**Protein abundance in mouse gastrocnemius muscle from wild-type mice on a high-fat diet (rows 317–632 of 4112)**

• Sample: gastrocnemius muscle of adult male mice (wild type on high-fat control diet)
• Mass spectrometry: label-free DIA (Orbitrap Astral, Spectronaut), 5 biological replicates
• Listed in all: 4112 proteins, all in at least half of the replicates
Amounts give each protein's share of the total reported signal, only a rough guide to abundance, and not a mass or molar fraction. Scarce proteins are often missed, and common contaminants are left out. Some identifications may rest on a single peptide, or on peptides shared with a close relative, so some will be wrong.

317. Fundc2 FUN14 domain-containing protein 2 [Q9D6K8]	160 ppm
318. Hspa5 Endoplasmic reticulum chaperone BiP [P20029]	160 ppm
319. Adsl Adenylosuccinate lyase [P54822]	160 ppm
320. Phb1 Prohibitin 1 [P67778]	160 ppm
321. Serpina1a/Serpina1c Alpha-1-antitrypsin 1-1 [P07758]	160 ppm
322. Smtnl2 Smoothelin-like protein 2 [Q8CI12]	160 ppm
323. Cacna1s Voltage-dependent L-type calcium channel subunit alpha-1S [Q02789]	160 ppm
324. Jph1 Junctophilin-1 [Q9ET80]	160 ppm
325. Padi2 Protein-arginine deiminase type-2 [Q08642]	160 ppm
326. Ppfia3 Liprin-alpha-3 [P60469]	160 ppm
327. Etfdh Electron transfer flavoprotein-ubiquinone oxidoreductase, mitochondrial [Q921G7]	160 ppm
328. Mpc2 Mitochondrial pyruvate carrier 2 [Q9D023]	160 ppm
329. Synm Synemin [Q70IV5]	150 ppm
330. Ube2l3 Ubiquitin-conjugating enzyme E2 L3 [P68037]	150 ppm
331. Ap2b1 AP-2 complex subunit beta [Q9DBG3]	150 ppm
332. Myh6 Myosin-6 [Q02566]	150 ppm
333. Cfl1 Cofilin-1 [P18760]	150 ppm
334. Cacnb1 Voltage-dependent L-type calcium channel subunit beta-1 [Q8R3Z5]	150 ppm
335. Ndufb7 NADH dehydrogenase [ubiquinone] 1 beta subcomplex subunit 7 [Q9CR61]	150 ppm
336. Crat Carnitine O-acetyltransferase [P47934]	150 ppm
337. mt-Nd3 NADH-ubiquinone oxidoreductase chain 3 [P03899]	150 ppm
338. Gpd2 Glycerol-3-phosphate dehydrogenase, mitochondrial [Q64521]	150 ppm
339. Ndufa5 NADH dehydrogenase [ubiquinone] 1 alpha subcomplex subunit 5 [Q9CPP6]	150 ppm
340. Ywhah 14-3-3 protein eta [P68510]	150 ppm
341. Lamc1 Laminin subunit gamma-1 [P02468]	140 ppm
342. Rps19 Small ribosomal subunit protein eS19 [Q9CZX8]	140 ppm
343. P4hb Protein disulfide-isomerase [P09103]	140 ppm
344. Ndufa6 NADH dehydrogenase [ubiquinone] 1 alpha subcomplex subunit 6 [Q9CQZ5]	140 ppm
345. Sdhc Succinate dehydrogenase cytochrome b560 subunit, mitochondrial [Q9CZB0]	140 ppm
346. Eftud2 116 kDa U5 small nuclear ribonucleoprotein component [O08810]	140 ppm
347. Dmd Dystrophin [P11531]	140 ppm
348. Pfn1 Profilin-1 [P62962]	140 ppm
349. Tubb2a Tubulin beta-2A chain [Q7TMM9]	140 ppm
350. Pgp Glycerol-3-phosphate phosphatase [Q8CHP8]	140 ppm
351. Ca2 Carbonic anhydrase 2 [P00920]	140 ppm
352. Ndufb9 NADH dehydrogenase [ubiquinone] 1 beta subcomplex subunit 9 [Q9CQJ8]	140 ppm
353. Flna Filamin-A [Q8BTM8]	140 ppm
354. Phb2 Prohibitin-2 [O35129]	140 ppm
355. Atp5f1e ATP synthase F(1) complex subunit epsilon, mitochondrial [P56382]	140 ppm
356. Arhgdia Rho GDP-dissociation inhibitor 1 [Q99PT1]	140 ppm
357. Acp1 Low molecular weight phosphotyrosine protein phosphatase [Q9D358]	140 ppm
358. Phka1 Phosphorylase b kinase regulatory subunit alpha, skeletal muscle isoform [P18826]	140 ppm
359. S100a6 Protein S100-A6 [P14069]	140 ppm
360. Pdhx Pyruvate dehydrogenase protein X component, mitochondrial [Q8BKZ9]	140 ppm
361. Banf1 Barrier-to-autointegration factor [O54962]	140 ppm
362. Apoa2 Apolipoprotein A-II [P09813]	140 ppm
363. Col6a3 Collagen, type VI, alpha 3 [A0A087WS16]	140 ppm
364. Hsp90aa1 Heat shock protein HSP 90-alpha [P07901]	130 ppm
365. Itpa Inosine triphosphate pyrophosphatase [Q9D892]	130 ppm
366. Eno2 Gamma-enolase [P17183]	130 ppm
367. Nnt NAD(P) transhydrogenase, mitochondrial [Q61941]	130 ppm
368. Atp1b1 Sodium/potassium-transporting ATPase subunit beta-1 [P14094]	130 ppm
369. Fitm1 Fat storage-inducing transmembrane protein 1 [Q91V79]	130 ppm
370. Tmem109 Voltage-gated monoatomic cation channel TMEM109 [Q3UBX0]	130 ppm
371. Spr Sepiapterin reductase [Q64105]	130 ppm
372. Jsrp1 Junctional sarcoplasmic reticulum protein 1 [Q3MI48]	130 ppm
373. Rps3 Small ribosomal subunit protein uS3 [P62908]	130 ppm
374. Hspb7 Heat shock protein beta-7 [P35385]	130 ppm
375. Itgb1 Integrin beta-1 [P09055]	130 ppm
376. Coq8a Atypical kinase COQ8A, mitochondrial [Q60936]	130 ppm
377. Bsg Basigin [P18572]	130 ppm
378. Vapa Vesicle-associated membrane protein-associated protein A [Q9WV55]	130 ppm
379. Rpsa Small ribosomal subunit protein uS2 [P14206]	130 ppm
380. Tmod1 Tropomodulin-1 [P49813]	130 ppm
381. Eef1d Elongation factor 1-delta [P57776]	130 ppm
382. Atp5mj ATP synthase F(0) complex subunit j, mitochondrial [P56379]	130 ppm
383. H1-2 Histone H1.2 [P15864]	130 ppm
384. Trdn Triadin [E9Q9K5]	130 ppm
385. Ybx3 Y-box-binding protein 3 [Q9JKB3]	130 ppm
386. Tecr Very-long-chain enoyl-CoA reductase [Q9CY27]	120 ppm
387. Acads Short-chain specific acyl-CoA dehydrogenase, mitochondrial [Q07417]	120 ppm
388. Camk2a Calcium/calmodulin-dependent protein kinase type II subunit alpha [P11798]	120 ppm
389. Cox6a2 Cytochrome c oxidase subunit 6A2, mitochondrial [P43023]	120 ppm
390. Echs1 Enoyl-CoA hydratase, mitochondrial [Q8BH95]	120 ppm
391. Serpina1d Alpha-1-antitrypsin 1-4 [Q00897]	120 ppm
392. Apoa4 Apolipoprotein A-IV [P06728]	120 ppm
393. Capns1 Calpain small subunit 1 [O88456]	120 ppm
394. Fkbp3 Peptidyl-prolyl cis-trans isomerase FKBP3 [Q62446]	120 ppm
395. Hk2 Hexokinase-2 [O08528]	120 ppm
396. Apoo MICOS complex subunit Mic26 [Q9DCZ4]	120 ppm
397. Psap Prosaposin [Q61207]	120 ppm
398. Samm50 Sorting and assembly machinery component 50 homolog [Q8BGH2]	120 ppm
399. Mtatp8 ATP synthase F(0) complex subunit 8 [P03930]	120 ppm
400. Pdk2 [Pyruvate dehydrogenase (acetyl-transferring)] kinase isozyme 2, mitochondrial [Q9JK42]	120 ppm
401. Oxct1 Succinyl-CoA:3-ketoacid coenzyme A transferase 1, mitochondrial [Q9D0K2]	120 ppm
402. Klhl40 Kelch-like protein 40 [Q9D783]	120 ppm
403. Cltb Clathrin light chain B [Q6IRU5]	120 ppm
404. Ces1c Carboxylesterase 1C [P23953]	120 ppm
405. Tubb3 Tubulin beta-3 chain [Q9ERD7]	120 ppm
406. Myoz2 Myozenin-2 [Q9JJW5]	120 ppm
407. Cdh13 Cadherin-13 [Q9WTR5]	110 ppm
408. Me1 NADP-dependent malic enzyme [P06801]	110 ppm
409. Eef2k Eukaryotic elongation factor 2 kinase [O08796]	110 ppm
410. Smpx Small muscular protein [Q9DC77]	110 ppm
411. Acot13 Acyl-coenzyme A thioesterase 13 [Q9CQR4]	110 ppm
412. Uqcr10 Cytochrome b-c1 complex subunit 9 [Q8R1I1]	110 ppm
413. Atp5mk ATP synthase F(0) complex subunit k, mitochondrial [Q78IK2]	110 ppm
414. Zbtb38 CtBP-interacting BTB zinc finger protein [Q3LR78]	110 ppm
415. Adh5 Alcohol dehydrogenase class-3 [P28474]	110 ppm
416. Uba1 Ubiquitin-like modifier-activating enzyme 1 [Q02053]	110 ppm
417. Stip1 Stress-induced-phosphoprotein 1 [Q60864]	110 ppm
418. Phpt1 14 kDa phosphohistidine phosphatase [Q9DAK9]	110 ppm
419. Grhpr Glyoxylate reductase/hydroxypyruvate reductase [Q91Z53]	110 ppm
420. Nid1 Nidogen-1 [P10493]	110 ppm
421. Pcmt1 Protein-L-isoaspartate(D-aspartate) O-methyltransferase [P23506]	110 ppm
422. Carnmt1 Carnosine N-methyltransferase [Q80UY1]	110 ppm
423. Cep290 Centrosomal protein of 290 kDa [Q6A078]	110 ppm
424. Slc25a20 Mitochondrial carnitine/acylcarnitine carrier protein [Q9Z2Z6]	110 ppm
425. Qdpr Dihydropteridine reductase [Q8BVI4]	110 ppm
426. Ogn Mimecan [Q62000]	100 ppm
427. Rdx Radixin [P26043]	100 ppm
428. Anxa11 Annexin A11 [P97384]	100 ppm
429. Col4a1 Collagen alpha-1(IV) chain [P02463]	100 ppm
430. Hnrnpa2b1 Heterogeneous nuclear ribonucleoproteins A2/B1 [O88569]	100 ppm
431. Bgn Biglycan [P28653]	100 ppm
432. Tubb6 Tubulin beta-6 chain [Q922F4]	100 ppm
433. Eif4a1 Eukaryotic initiation factor 4A-I [P60843]	100 ppm
434. Rps18 Small ribosomal subunit protein uS13 [P62270]	100 ppm
435. Fbn1 Fibrillin-1 [Q61554]	100 ppm
436. Cmbl Carboxymethylenebutenolidase homolog [Q8R1G2]	100 ppm
437. Taldo1 Transaldolase [Q93092]	100 ppm
438. Naxe NAD(P)H-hydrate epimerase [Q8K4Z3]	100 ppm
439. Anxa7 Annexin A7 [Q07076]	100 ppm
440. Actbl2 Beta-actin-like protein 2 [Q8BFZ3]	99 ppm
441. Camk2b Calcium/calmodulin-dependent protein kinase type II subunit beta [P28652]	99 ppm
442. Aamdc Mth938 domain-containing protein [Q8R0P4]	99 ppm
443. Tuba8 Tubulin alpha-8 chain [Q9JJZ2]	99 ppm
444. Aldh2 Aldehyde dehydrogenase, mitochondrial [P47738]	98 ppm
445. Lama2 Laminin subunit alpha-2 [Q60675]	97 ppm
446. Lmnb1 Lamin-B1 [P14733]	97 ppm
447. Ran GTP-binding nuclear protein Ran [P62827]	97 ppm
448. Acot2 Acyl-coenzyme A thioesterase 2, mitochondrial [Q9QYR9]	97 ppm
449. Mbp Myelin basic protein [P04370]	96 ppm
450. Hnrnpk Heterogeneous nuclear ribonucleoprotein K [P61979]	96 ppm
451. Prkar2a cAMP-dependent protein kinase type II-alpha regulatory subunit [P12367]	96 ppm
452. Bag3 BAG family molecular chaperone regulator 3 [Q9JLV1]	96 ppm
453. Hdlbp Vigilin [Q8VDJ3]	96 ppm
454. Elob Elongin-B [P62869]	95 ppm
455. Psmd11 26S proteasome non-ATPase regulatory subunit 11 [Q8BG32]	95 ppm
456. Psma1 Proteasome subunit alpha type-1 [Q9R1P4]	94 ppm
457. Hibadh 3-hydroxyisobutyrate dehydrogenase, mitochondrial [Q99L13]	94 ppm
458. Scrn3 Secernin-3 [Q3TMH2]	94 ppm
459. Anxa2 Annexin A2 [P07356]	94 ppm
460. Mpi Mannose-6-phosphate isomerase [Q924M7]	93 ppm
461. Aldh4a1 Delta-1-pyrroline-5-carboxylate dehydrogenase, mitochondrial [Q8CHT0]	93 ppm
462. Ahcy Adenosylhomocysteinase [P50247]	92 ppm
463. Atl2 Atlastin-2 [Q6PA06]	91 ppm
464. Tnnc1 Troponin C, slow skeletal and cardiac muscles [P19123]	91 ppm
465. Ola1 Obg-like ATPase 1 [Q9CZ30]	91 ppm
466. Filip1 Filamin-A-interacting protein 1 [Q9CS72]	91 ppm
467. Ppp2ca Serine/threonine-protein phosphatase 2A catalytic subunit alpha isoform [P63330]	91 ppm
468. Mpc1 Mitochondrial pyruvate carrier 1 [P63030]	91 ppm
469. Sgca Alpha-sarcoglycan [P82350]	90 ppm
470. Cpt2 Carnitine O-palmitoyltransferase 2, mitochondrial [P52825]	90 ppm
471. Lypla1 Acyl-protein thioesterase 1 [P97823]	90 ppm
472. Calr Calreticulin [P14211]	90 ppm
473. Actn1 Alpha-actinin-1 [Q7TPR4]	90 ppm
474. Pacsin3 Protein kinase C and casein kinase II substrate protein 3 [Q99JB8]	90 ppm
475. Ehbp1l1 EH domain-binding protein 1-like protein 1 [Q99MS7]	90 ppm
476. Rps14 Small ribosomal subunit protein uS11 [P62264]	89 ppm
477. Pbxip1 Pre-B-cell leukemia transcription factor-interacting protein 1 [Q3TVI8]	89 ppm
478. Mtco1 Cytochrome c oxidase subunit 1 [P00397]	89 ppm
479. Mgst3 Glutathione S-transferase 3, mitochondrial [Q9CPU4]	88 ppm
480. Dhdh Trans-1,2-dihydrobenzene-1,2-diol dehydrogenase [Q9DBB8]	88 ppm
481. Gsn Gelsolin [P13020]	88 ppm
482. Sptb Spectrin beta chain, erythrocytic [P15508]	87 ppm
483. Ppp1r3a Protein phosphatase 1 regulatory subunit 3A [Q99MR9]	85 ppm
484. Anxa5 Annexin A5 [P48036]	85 ppm
485. Ehd2 EH domain-containing protein 2 [Q8BH64]	85 ppm
486. Pzp Pregnancy zone protein [Q61838]	85 ppm
487. Ahsg Alpha-2-HS-glycoprotein [P29699]	85 ppm
488. Eef1b Elongation factor 1-beta [O70251]	85 ppm
489. Esd S-formylglutathione hydrolase [Q9R0P3]	85 ppm
490. Vcl Vinculin [Q64727]	84 ppm
491. Oxsr1 Serine/threonine-protein kinase OSR1 [Q6P9R2]	84 ppm
492. Npepps Puromycin-sensitive aminopeptidase [Q11011]	84 ppm
493. Gdi2 Rab GDP dissociation inhibitor beta [Q61598]	84 ppm
494. Ech1 Delta(3,5)-Delta(2,4)-dienoyl-CoA isomerase, mitochondrial [O35459]	84 ppm
495. Csrp3 Cysteine and glycine-rich protein 3 [P50462]	83 ppm
496. Crip1 Cysteine-rich protein 1 [P63254]	83 ppm
497. Ndufb1 NADH dehydrogenase [ubiquinone] 1 beta subcomplex subunit 1 [P0DN34]	83 ppm
498. Prkaca cAMP-dependent protein kinase catalytic subunit alpha [P05132]	83 ppm
499. Rps3a Small ribosomal subunit protein eS1 [P97351]	83 ppm
500. Rnh1 Ribonuclease inhibitor [Q91VI7]	82 ppm
501. Hspb2 Heat shock protein beta-2 [Q99PR8]	82 ppm
502. Hsd17b10 3-hydroxyacyl-CoA dehydrogenase type-2 [O08756]	81 ppm
503. Pacsin1 Protein kinase C and casein kinase substrate in neurons protein 1 [Q61644]	81 ppm
504. Clip1 CAP-Gly domain-containing linker protein 1 [Q922J3]	81 ppm
505. Lmcd1 LIM and cysteine-rich domains protein 1 [Q8VEE1]	80 ppm
506. H1-4 Histone H1.4 [P43274]	80 ppm
507. Nol3 Nucleolar protein 3 [Q9D1X0]	80 ppm
508. Phyhip Phytanoyl-CoA hydroxylase-interacting protein [Q8K0S0]	79 ppm
509. Sypl1 Synaptophysin-like protein 1 [O09117]	79 ppm
510. Pdk4 [Pyruvate dehydrogenase (acetyl-transferring)] kinase isozyme 4, mitochondrial [O70571]	78 ppm
511. Eloc Elongin-C [P83940]	78 ppm
512. Ctsd Cathepsin D [P18242]	77 ppm
513. Map4 Microtubule-associated protein 4 [P27546]	77 ppm
514. Slc25a31 ADP/ATP translocase 4 [Q3V132]	77 ppm
515. Ank1 Ankyrin-1 [Q02357]	77 ppm
516. Eif3j1 Eukaryotic translation initiation factor 3 subunit J-A [Q3UGC7]	76 ppm
517. Cand2 Cullin-associated NEDD8-dissociated protein 2 [Q6ZQ73]	76 ppm
518. Timm13 Mitochondrial import inner membrane translocase subunit Tim13 [P62075]	76 ppm
519. Nsfl1c NSFL1 cofactor p47 [Q9CZ44]	76 ppm
520. Mfge8 Lactadherin [P21956]	75 ppm
521. Gstm5 Glutathione S-transferase Mu 5 [P48774]	75 ppm
522. Rps28 Small ribosomal subunit protein eS28 [P62858]	75 ppm
523. Pdia3 Protein disulfide-isomerase A3 [P27773]	74 ppm
524. Plpbp Pyridoxal phosphate homeostasis protein [Q9Z2Y8]	74 ppm
525. Lamb1 Laminin subunit beta-1 [P02469]	74 ppm
526. Hibch 3-hydroxyisobutyryl-CoA hydrolase, mitochondrial [Q8QZS1]	74 ppm
527. Rps13 Small ribosomal subunit protein uS15 [P62301]	73 ppm
528. Rpl12 Large ribosomal subunit protein uL11 [P35979]	73 ppm
529. Rpl27a Large ribosomal subunit protein uL15 [P14115]	73 ppm
530. Rac1 Ras-related C3 botulinum toxin substrate 1 [P63001]	73 ppm
531. Snta1 Alpha-1-syntrophin [Q61234]	73 ppm
532. Atp2a2 Sarcoplasmic/endoplasmic reticulum calcium ATPase 2 [O55143]	72 ppm
533. Psmc3 26S proteasome regulatory subunit 6A [O88685]	72 ppm
534. Arf2 ADP-ribosylation factor 2 [Q8BSL7]	72 ppm
535. Rps4x Small ribosomal subunit protein eS4 [P62702]	71 ppm
536. Gsto1 Glutathione S-transferase omega-1 [O09131]	71 ppm
537. Psma7 Proteasome subunit alpha type-7 [Q9Z2U0]	71 ppm
538. Pfn2 Profilin-2 [Q9JJV2]	70 ppm
539. Cd36 Platelet glycoprotein 4 [Q08857]	70 ppm
540. Arf4 ADP-ribosylation factor 4 [P61750]	70 ppm
541. Capn2 Calpain-2 catalytic subunit [O08529]	70 ppm
542. Rps8 Small ribosomal subunit protein eS8 [P62242]	70 ppm
543. Hmgb1 High mobility group protein B1 [P63158]	70 ppm
544. Nutf2 Nuclear transport factor 2 [P61971]	70 ppm
545. Orc1 Origin recognition complex subunit 1 [Q9Z1N2]	69 ppm
546. Atic Bifunctional purine biosynthesis protein ATIC [Q9CWJ9]	69 ppm
547. C1qbp Complement component 1 Q subcomponent-binding protein, mitochondrial [O35658]	69 ppm
548. Akr7a2 Aflatoxin B1 aldehyde reductase member 2 [Q8CG76]	69 ppm
549. Casq2 Calsequestrin-2 [O09161]	69 ppm
550. Glrx Glutaredoxin-1 [Q9QUH0]	68 ppm
551. Sms Spermine synthase [P97355]	68 ppm
552. Wdr1 WD repeat-containing protein 1 [O88342]	68 ppm
553. Capn1 Calpain-1 catalytic subunit [O35350]	68 ppm
554. Dhrs7c Dehydrogenase/reductase SDR family member 7C [Q8CHS7]	68 ppm
555. Mapt Microtubule-associated protein tau [P10637]	68 ppm
556. Dclre1a DNA cross-link repair 1A protein [Q9JIC3]	66 ppm
557. Lamb2 Laminin subunit beta-2 [Q61292]	66 ppm
558. Aspn Asporin [Q99MQ4]	66 ppm
559. Fbp2 Fructose-1,6-bisphosphatase isozyme 2 [P70695]	66 ppm
560. H1-0 Histone H1.0 [P10922]	66 ppm
561. Speg Striated muscle-specific serine/threonine-protein kinase [Q62407]	66 ppm
562. Psmc1 26S proteasome regulatory subunit 4 [P62192]	65 ppm
563. Rps5 Small ribosomal subunit protein uS7 [P97461]	65 ppm
564. Cct8 T-complex protein 1 subunit theta [P42932]	65 ppm
565. Rps10 Small ribosomal subunit protein eS10 [P63325]	65 ppm
566. Mtch2 Mitochondrial carrier homolog 2 [Q791V5]	65 ppm
567. Kng1 Kininogen-1 [O08677]	64 ppm
568. Synpo Synaptopodin [Q8CC35]	64 ppm
569. Prkab2 5'-AMP-activated protein kinase subunit beta-2 [Q6PAM0]	64 ppm
570. Pccb Propionyl-CoA carboxylase beta chain, mitochondrial [Q99MN9]	64 ppm
571. Atox1 Copper transport protein ATOX1 [O08997]	63 ppm
572. Rpl23 Large ribosomal subunit protein uL14 [P62830]	63 ppm
573. Rps15a Small ribosomal subunit protein uS8 [P62245]	63 ppm
574. Rplp0 Large ribosomal subunit protein uL10 [P14869]	62 ppm
575. Adipoq Adiponectin [Q60994]	62 ppm
576. Ddt D-dopachrome decarboxylase [O35215]	62 ppm
577. Hspb8 Heat shock protein beta-8 [Q9JK92]	62 ppm
578. Unc45b Protein unc-45 homolog B [Q8CGY6]	61 ppm
579. Rab10 Ras-related protein Rab-10 [P61027]	61 ppm
580. Eprs1 Bifunctional glutamate/proline--tRNA ligase [Q8CGC7]	61 ppm
581. Fyb2 FYN-binding protein 2 [A2A995]	61 ppm
582. Rhoa Transforming protein RhoA [Q9QUI0]	61 ppm
583. Asph Aspartyl/asparaginyl beta-hydroxylase [Q8BSY0]	61 ppm
584. Dnaja2 DnaJ homolog subfamily A member 2 [Q9QYJ0]	60 ppm
585. Ap4b1 AP-4 complex subunit beta-1 [Q9WV76]	60 ppm
586. Cmya5 Cardiomyopathy-associated protein 5 [Q70KF4]	60 ppm
587. Rpl7a Large ribosomal subunit protein eL8 [P12970]	60 ppm
588. Eif4a2 Eukaryotic initiation factor 4A-II [P10630]	60 ppm
589. Anxa4 Annexin A4 [P97429]	60 ppm
590. Rps20 Small ribosomal subunit protein uS10 [P60867]	60 ppm
591. Coq10a Coenzyme Q10A [A0A1W2P7J1]	60 ppm
592. Usp5 Ubiquitin carboxyl-terminal hydrolase 5 [P56399]	59 ppm
593. Mapk12 Mitogen-activated protein kinase 12 [O08911]	59 ppm
594. Myl6b Myosin light chain 6B [Q8CI43]	59 ppm
595. Aifm1 Apoptosis-inducing factor 1, mitochondrial [Q9Z0X1]	59 ppm
596. Gars1 Glycine--tRNA ligase [Q9CZD3]	58 ppm
597. Pcbp2 Poly(rC)-binding protein 2 [Q61990]	58 ppm
598. Rpl17 Large ribosomal subunit protein uL22 [Q9CPR4]	58 ppm
599. Glrx3 Glutaredoxin-3 [Q9CQM9]	58 ppm
600. Nampt Nicotinamide phosphoribosyltransferase [Q99KQ4]	58 ppm
601. Flnb Filamin-B [Q80X90]	58 ppm
602. Nefl Neurofilament light polypeptide [P08551]	58 ppm
603. Selenbp1 Methanethiol oxidase [P17563]	58 ppm
604. Gmpr GMP reductase 1 [Q9DCZ1]	58 ppm
605. Dctn2 Dynactin subunit 2 [Q99KJ8]	57 ppm
606. Nap1l4 Nucleosome assembly protein 1-like 4 [Q78ZA7]	57 ppm
607. Tgm2 Protein-glutamine gamma-glutamyltransferase 2 [P21981]	57 ppm
608. Rpl4 Large ribosomal subunit protein uL4 [Q9D8E6]	57 ppm
609. Dusp3 Dual specificity protein phosphatase 3 [Q9D7X3]	57 ppm
610. Ctsb Cathepsin B [P10605]	57 ppm
611. Pcca Propionyl-CoA carboxylase alpha chain, mitochondrial [Q91ZA3]	57 ppm
612. Rpl5 Large ribosomal subunit protein uL18 [P47962]	56 ppm
613. Txnrd1 Thioredoxin reductase 1, cytoplasmic [Q9JMH6]	56 ppm
614. Pdlim1 PDZ and LIM domain protein 1 [O70400]	56 ppm
615. Col15a1 Collagen alpha-1(XV) chain [O35206]	56 ppm
616. Pcbp1 Poly(rC)-binding protein 1 [P60335]	56 ppm
617. Ankrd2 Ankyrin repeat domain-containing protein 2 [Q9WV06]	56 ppm
618. Cavin4 Caveolae-associated protein 4 [A2AMM0]	56 ppm
619. Dnm1l Dynamin-1-like protein [Q8K1M6]	56 ppm
620. Rpl10a Large ribosomal subunit protein uL1 [P53026]	56 ppm
621. Ppp1cb Serine/threonine-protein phosphatase PP1-beta catalytic subunit [P62141]	56 ppm
622. Hspg2 Basement membrane-specific heparan sulfate proteoglycan core protein [Q05793]	56 ppm
623. Usp14 Ubiquitin carboxyl-terminal hydrolase 14 [Q9JMA1]	55 ppm
624. Fga Fibrinogen alpha chain [E9PV24]	55 ppm
625. S100a10 Protein S100-A10 [P08207]	55 ppm
626. Kpna3 Importin subunit alpha-4 [O35344]	55 ppm
627. Cav1 Caveolin-1 [P49817]	55 ppm
628. Rps11 Small ribosomal subunit protein uS17 [P62281]	55 ppm
629. Nedd8 Ubiquitin-like protein NEDD8 [P29595]	55 ppm
630. Psmc6 26S proteasome regulatory subunit 10B [P62334]	55 ppm
631. Serpinc1 Antithrombin-III [P32261]	55 ppm
632. Prps1 Ribose-phosphate pyrophosphokinase 1 [Q9D7G0]	55 ppm